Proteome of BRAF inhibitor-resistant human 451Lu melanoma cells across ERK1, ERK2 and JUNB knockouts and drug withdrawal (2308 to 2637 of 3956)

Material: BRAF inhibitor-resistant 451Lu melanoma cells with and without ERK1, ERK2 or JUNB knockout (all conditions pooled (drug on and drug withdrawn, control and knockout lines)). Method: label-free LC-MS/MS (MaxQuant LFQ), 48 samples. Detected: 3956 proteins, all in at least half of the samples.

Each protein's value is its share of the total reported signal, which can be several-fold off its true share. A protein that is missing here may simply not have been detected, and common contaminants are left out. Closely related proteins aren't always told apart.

rank,gene,amount (ppm)
2308,LEF1,39
2309,DFFA,39
2310,DDX50,39
2311,WASHC5,39
2312,MMP14,39
2313,SP3,39
2314,ERAL1,39
2315,RRP7A,39
2316,EHHADH,39
2317,PDP1,39
2318,SRGAP2,38
2319,TMEM109,38
2320,PAIP1,38
2321,ECPAS,38
2322,CPVL,38
2323,BAZ1A,38
2324,NCAPD3,38
2325,TBC1D10A,38
2326,GMPPA,38
2327,RAD23A,38
2328,IFT25,38
2329,SPEN,38
2330,GLO1,38
2331,SCPEP1,38
2332,GAA,38
2333,RMDN3,38
2334,PITPNA,38
2335,RGS10,38
2336,PIK3C3,38
2337,NEDD4L,38
2338,METAP1,38
2339,FNDC3A,38
2340,HSBP1,38
2341,SMC5,38
2342,RCC1L,38
2343,QTRT2,38
2344,PSMD8,38
2345,CHMP4A,38
2346,PFDN5,38
2347,COX5A,37
2348,RANBP3,37
2349,RIOX1,37
2350,PPP1CC,37
2351,MFAP1,37
2352,DHX37,37
2353,CETN2,37
2354,TUBA1C,37
2355,WASHC3,37
2356,POLR1E,37
2357,GCDH,37
2358,KGD4,37
2359,LIG3,37
2360,SPECC1,37
2361,AMPD2,37
2362,POLRMT,37
2363,ATP5ME,37
2364,EIF2B5,37
2365,NAGA,37
2366,DCTN4,37
2367,LRRC40,37
2368,HARS2,37
2369,L2HGDH,37
2370,MAGI1,37
2371,GGCT,37
2372,CDC27,37
2373,POLR3D,37
2374,HINT2,37
2375,MED15,37
2376,CCDC51,36
2377,BRCC3,36
2378,ODR4,36
2379,LRWD1,36
2380,DNAJB4,36
2381,GGH,36
2382,ACBD5,36
2383,PPIP5K2,36
2384,SH3BGRL,36
2385,THOC6,36
2386,WTAP,36
2387,PPP2R5D,36
2388,SLC4A7,36
2389,ATAD2,36
2390,RING1,36
2391,ALDH3A2,36
2392,LMF2,36
2393,RBM10,36
2394,IGSF3,36
2395,RFX5,36
2396,CLTB,36
2397,NUDCD1,36
2398,CIAPIN1,36
2399,IRF2BPL,36
2400,TSNAX,36
2401,SRFBP1,36
2402,MAP1S,36
2403,PGP,36
2404,EXOSC9,36
2405,KAT7,36
2406,MRPL22,36
2407,WDR5,35
2408,UBXN1,35
2409,SKIC2,35
2410,PTPN12,35
2411,ADISSP,35
2412,RPE,35
2413,GON7,35
2414,PGM3,35
2415,PHACTR4,35
2416,BLM,35
2417,THOC7,35
2418,PDCD10,35
2419,KCNAB2,35
2420,DIMT1,35
2421,SEPTIN6,35
2422,MRPL16,35
2423,PLAA,35
2424,TOR1AIP2,35
2425,OPTN,35
2426,DNAJC2,35
2427,EXOSC5,35
2428,AAMP,35
2429,COPS8,35
2430,SPG21,35
2431,CDC42EP4,35
2432,KIAA0319L,35
2433,DNAJC7,35
2434,DYNC2H1,35
2435,ZC3HC1,35
2436,ATP6V1F,35
2437,MAFF,35
2438,NIPSNAP2,35
2439,CMSS1,35
2440,FANCD2,35
2441,ATP13A1,34
2442,IPO11,34
2443,SH3BP4,34
2444,NF2,34
2445,GCSH,34
2446,ITM2C,34
2447,VAMP7,34
2448,SRSF10,34
2449,SHC1,34
2450,TAP1,34
2451,MRPS10,34
2452,DRAP1,34
2453,PBRM1,34
2454,CACNA2D1,34
2455,NDUFA13,34
2456,IPO9,34
2457,TPM1,34
2458,SVIL,34
2459,PTGES2,34
2460,VBP1,34
2461,RBM33,34
2462,WASF2,34
2463,PDE6D,34
2464,TMED5,34
2465,WDR33,34
2466,TRIP4,34
2467,TGOLN2,34
2468,CCDC12,34
2469,MCMBP,34
2470,KIF2C,34
2471,RBM3,34
2472,IFT27,33
2473,MAD2L1,33
2474,PFDN1,33
2475,PSMB5,33
2476,JAGN1,33
2477,ACAP2,33
2478,DAXX,33
2479,FKBP9,33
2480,KIF16B,33
2481,MICAL1,33
2482,CNN2,33
2483,FAM136A,33
2484,BCCIP,33
2485,MRPS2,33
2486,GTF3C4,33
2487,CTCF,33
2488,CUL2,33
2489,RTCA,33
2490,KIF20B,33
2491,PPIH,33
2492,GOLGA5,33
2493,SEC24A,33
2494,ECHDC1,33
2495,TTF2,33
2496,KANK2,33
2497,LYAR,33
2498,GNPTG,33
2499,PPIE,33
2500,ESD,33
2501,MRPS6,33
2502,MRPL18,33
2503,SOD1,33
2504,AFAP1L1,33
2505,BRD2,33
2506,SPR,33
2507,SMARCD1,33
2508,LNPEP,33
2509,SMG8,33
2510,CHMP6,33
2511,FMR1,33
2512,ALDH4A1,32
2513,LEO1,32
2514,ITGB3,32
2515,ECHDC3,32
2516,SYF2,32
2517,PHF5A,32
2518,SLC35F6,32
2519,ISG15,32
2520,PRKCI,32
2521,CLCC1,32
2522,UTP25,32
2523,ETNK1,32
2524,CHD6,32
2525,ZNF687,32
2526,TFB2M,32
2527,TEX264,32
2528,PI4K2A,32
2529,STRN,32
2530,TMEM263,32
2531,SYAP1,32
2532,MRPL55,32
2533,C1orf174,32
2534,PDE12,32
2535,RETSAT,32
2536,RSU1,32
2537,RAB23,32
2538,RBBP5,32
2539,USP38,32
2540,MEF2D,32
2541,SLC4A2,32
2542,PPIG,32
2543,P3H3,32
2544,DDX51,32
2545,CBX8,32
2546,UBE4A,31
2547,ABCF3,31
2548,MAN2B1,31
2549,LRRFIP2,31
2550,DAB2,31
2551,RNF114,31
2552,PSMB2,31
2553,PRORP,31
2554,AP1G1,31
2555,ARHGEF10,31
2556,PIK3R4,31
2557,LRBA,31
2558,TNRC6B,31
2559,RANBP10,31
2560,GADD45GIP1,31
2561,ABR,31
2562,CD9,31
2563,NDUFS4,31
2564,SMG1,31
2565,ITPR1,31
2566,TUBB4A,31
2567,TMED7,31
2568,POLR3C,31
2569,ISCU,31
2570,PEX19,31
2571,NOM1,31
2572,DDX52,31
2573,WDR18,31
2574,DBT,31
2575,PDE3B,31
2576,TBK1,31
2577,LPCAT3,31
2578,PPP2R5E,31
2579,GLB1,31
2580,PSMB7,31
2581,ASH2L,31
2582,OXSR1,31
2583,TJP2,30
2584,GMPPB,30
2585,POMGNT1,30
2586,GID8,30
2587,CTSZ,30
2588,C2CD2,30
2589,DDI2,30
2590,UBXN4,30
2591,BRMS1L,30
2592,MRPL19,30
2593,IGF1R,30
2594,USP36,30
2595,UBE3C,30
2596,RRM2,30
2597,ACOX1,30
2598,HOOK3,30
2599,FAM210B,30
2600,NTPCR,30
2601,ZCCHC17,30
2602,PEX14,30
2603,COPG2,30
2604,THUMPD1,30
2605,GOLPH3,30
2606,PPCS,30
2607,ZNF384,30
2608,TAF5,30
2609,UTP3,30
2610,PSEN2,30
2611,CDK5,30
2612,MRPL9,30
2613,EP400,30
2614,OGT,30
2615,DERA,30
2616,CFAP298,29
2617,EEF1E1,29
2618,COX7A2L,29
2619,RSBN1L,29
2620,AGTRAP,29
2621,ASL,29
2622,STARD10,29
2623,EMILIN2,29
2624,YES1,29
2625,GNPNAT1,29
2626,RHOG,29
2627,RNGTT,29
2628,LZIC,29
2629,DHX29,29
2630,PHAX,29
2631,AP3M1,29
2632,STAT3,29
2633,RAP2B/RAP2C/RAP2A,29
2634,PPIL3,29
2635,NOL9,29
2636,CHD3,29
2637,POLR3B,29